**Mus musculus Haus1 (HAUS augmin-like complex subunit 1)**

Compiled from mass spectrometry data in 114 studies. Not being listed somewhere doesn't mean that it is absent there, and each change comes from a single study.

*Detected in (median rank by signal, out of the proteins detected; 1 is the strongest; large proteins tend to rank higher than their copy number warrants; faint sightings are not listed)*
MIN6 cells	#2100 of 8300 (1 study)
reticulocytes	#1200 of 2500 (1 study)
embryo head	#2200 of 7400 (1 study)
spermatocytes	#2200 of 7000 (1 study)
spermatogonia	#2300 of 7300 (1 study)
round spermatids	#2200 of 6100 (2 studies, 1600 to 2700)
pelvis	#2300 of 6100 (1 study)
E0771 cells	#2500 of 6000 (1 study)
B16-F10 cells	#2700 of 7400 (1 study)
femur	#2600 of 6200 (1 study)
forearm bone	#2700 of 6400 (1 study)
granulosa cells	#2000 of 3200 (1 study)
spinal cord stem cell cultures	#3200 of 7700 (1 study)
Th2 cells	#3200 of 7200 (2 studies, 2500 to 3800)
mini-oocytes	#3000 of 6000 (1 study)
embryonic stem cells	#2900 of 5500 (18 studies, middle half 2700 to 3400)
spleen	#3400 of 7600 (2 studies, 3300 to 3600)
blood progenitor cells	#3600 of 8300 (1 study)
MH22a cells	#3200 of 6300 (1 study)
T cells	#3500 of 7400 (1 study)
lung adenocarcinoma cells	#3000 of 5500 (1 study)
activated splenocytes	#2900 of 5000 (1 study)
lymph node T cells	#3500 of 7000 (1 study)
bone marrow inflammatory monocytes	#3400 of 6700 (1 study)
late 2-cell embryo	#3100 of 5200 (2 studies, 3000 to 3100)
posterior presomitic mesoderm	#3700 of 7400 (1 study)
bone marrow-derived macrophages	#3600 of 7000 (2 studies)
somites	#3700 of 7500 (1 study)
head	#3300 of 5800 (1 study)
MII oocytes	#3100 of 5200 (2 studies, 3100 to 3200)
LLC cells	#3200 of 5500 (1 study)
testis	#3900 of 7800 (4 studies, 2300 to 4400)
embryonic fibroblasts	#3600 of 6800 (11 studies, middle half 3000 to 4400)
B cells	#3700 of 7200 (2 studies, 2700 to 4800)
activated CD4+ T cells	#3000 of 4400 (1 study)
anterior presomitic mesoderm	#3900 of 7500 (1 study)
ML-1 cells	#3900 of 7000 (1 study)
late 1-cell embryo	#3400 of 5200 (2 studies, 3100 to 3700)
gastruloids	#3500 of 5500 (1 study)
pluripotent stem cells	#4000 of 7000 (1 study)
embryo	#3500 of 5400 (2 studies, 3500 to 3600)
BV-2 cells	#4100 of 7100 (2 studies, 3200 to 5000)
hematopoietic progenitor cells	#4000 of 6600 (1 study)
B16 cells	#3600 of 5600 (1 study)
mIMCD3 cells	#3600 of 5400 (1 study)
immortalized bone marrow-derived macrophages	#3900 of 6300 (1 study)
CD8+ T cells	#4100 of 6800 (9 studies, middle half 3300 to 4400)
MutuDC cells	#4000 of 6400 (1 study)
Neuro-2a cells	#4300 of 7200 (2 studies, 4000 to 4600)
microglia	#4200 of 7000 (1 study)
small cell lung cancer cells	#3800 of 5700 (1 study)
Th17 cells	#3900 of 6000 (1 study)
mast cells	#4100 of 6600 (1 study)
cytotoxic T cells	#4100 of 6600 (5 studies, 3500 to 4300)
CD4+ T cells	#4300 of 7100 (3 studies, 3200 to 4700)
Ba/F3 cells	#3900 of 5700 (1 study)
activated B cells	#4600 of 7800 (2 studies, 4400 to 4800)
γδT17 cells	#4200 of 6100 (1 study)
NIH-3T3 cells	#4600 of 6800 (1 study)
kidney	#4700 of 6800 (1 study)
Hepa 1-6 cells	#5200 of 7800 (1 study)
fibroblasts	#5400 of 7900 (1 study)

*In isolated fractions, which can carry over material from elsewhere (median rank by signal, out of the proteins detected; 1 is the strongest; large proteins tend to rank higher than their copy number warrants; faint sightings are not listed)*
embryonic stem cells, nucleus	#800 of 3100 (1 study)

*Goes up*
primary B cells from mouse lymph nodes | activated vs naive | 1.6x (n=3)
B cells purified from lymph nodes of adult C57BL/6 mice | anti-CD40 + IL-4 (40 h) vs naive | 2x (n=3)
B cells purified from lymph nodes of adult C57BL/6 mice | anti-IgM + IL-4 (40 h) vs naive | 2x (n=3)
decellularized extracellular matrix of colon from mice | DSS colitis day 10 vs healthy | 2.6x (n=5)
immortalized mouse macrophages with CRISPR MARCKS knockout | LPS (6 h) vs untreated, in MARCKS knockout cells | 5.9x (n=3)
intestinal epithelial cells isolated from the colon of mice | wild-type Citrobacter rodentium infection vs uninfected | 1.8x (n=2)
mouse kidney medullary (KM) cells | ethanol vs untreated, in Bbs4 knockout cells | quantified only in Bbs4 KO EtOH (n=3)
oocyte-like cells (mini-oocytes) induced in culture from mouse embryonic stem cells vs fully grown oocytes collected from ovaries of mice | 4F mini-oocytes (day 21) vs in vivo fully grown oocytes | 1.7x (n=3)

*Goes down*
primary B cells from mouse lymph nodes | MYCi361 vs untreated, both activated | 1.8x (n=3)
B cells purified from lymph nodes of adult C57BL/6 mice | anti-CD40 (40 h) vs naive | 3.2x (n=3)
mouse Ba/F3 cells expressing FLT3-ITD with the insertion in the juxtamembrane domain | quizartinib (24 h) vs untreated | 1.7x (n=4)
primary CD4+ T cells from mice transduced with a Foxk1 vector vs primary CD4+ T cells from mice transduced with an empty vector | FOXK1 overexpression vs empty vector, both activated with CD3/CD28 for 48 h | 1.5x (n=4)
Slc33a1 knockout KPK mouse lung cancer cells | Slc33a1 knockout with empty vector vs Slc33a1 cDNA add-back | 1.3x (n=3)
cultured primary mouse mast cells | IgE, IL-4 and IL-33 vs untreated | 1.8x (n=4)
mouse embryonic fibroblast (MEF) cells | osmotic stress (sucrose 450 mosm/L, 24 h) vs control medium, both mock transfected | 4.5x (n=5)
primary hepatocytes isolated from liver of adult male C57BL/6NTac mice and 2D-cultured vs liver of adult male C57BL/6NTac mice | 24 h 2D culture of primary hepatocytes vs whole liver | 3.1x (n=8)
RAW264.7-Dox-Cas9 mouse macrophage cells with Cas9 induced by doxycycline | LPS vs untreated, in ROSA control knockout cells | 1.7x (n=3)
right ventricle of mice | Pkp2 conditional knockout vs control | 1.4x (n=5)
spleen of C57BL/6J mice | 4 weeks vs 1 week of age | 1.8x (n=10)
testes of adult mice | Mov10l1 conditional knockout vs littermate control | 2.7x (n=5)

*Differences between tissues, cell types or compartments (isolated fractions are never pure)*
mouse neural stem cells | nucleus vs cytosol | 1.7x lower (n=4)